== CYFIP related Rac1 interactor B (CYRIB) in Sus scrofa ==

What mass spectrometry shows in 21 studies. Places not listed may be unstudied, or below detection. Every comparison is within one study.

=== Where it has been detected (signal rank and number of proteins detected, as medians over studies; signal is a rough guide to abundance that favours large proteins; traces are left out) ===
  artery — #210 of 2100 (1 study)
  heart — #290 of 2400 (1 study)
  lung — #820 of 6100 (1 study)
  caudate nucleus — #850 of 5100 (1 study)
  airway leukocytes — #590 of 2400 (1 study)
  cerebral cortex — #900 of 4600 (1 study)
  lung — #900 of 4600 (1 study)
  pancreatic ductal organoids — #1300 of 8300 (1 study)
  lung lower lobe — #800 of 3200 (1 study)
  lung upper lobe — #810 of 2900 (1 study)
  pituitary gland — #1300 of 6400 (1 study)
  IPEC-J2 cells (Sus scrofa with Salmonella enterica) — #780 of 2100 (1 study)
  fermented sausage (Sus scrofa with Lactococcus lactis) — #900 of 1900 (1 study)
  small intestine submucosa — #770 of 1300 (1 study)
  heart left ventricle — #1300 of 3500 (1 study)
  skeletal muscle — #1300 of 3000 (1 study)
  IPEC-J2 cells — #1100 of 2000 (1 study)
  breast — #1200 of 2200 (1 study)
  liver — #2000 of 5600 (1 study)
  endometrium — #1900 of 5100 (1 study)
  granulosa cells — #1500 of 3100 (1 study)
  anterior pituitary cells — #2700 of 6400 (1 study)
  kidney — #2200 of 3300 (1 study)
  pancreas — #3200 of 6500 (2 studies, 3100 to 3300)

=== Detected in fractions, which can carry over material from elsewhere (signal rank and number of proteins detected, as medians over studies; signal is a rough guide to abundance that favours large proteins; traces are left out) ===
  artery, decellularized extracellular matrix — #140 of 2400 (1 study)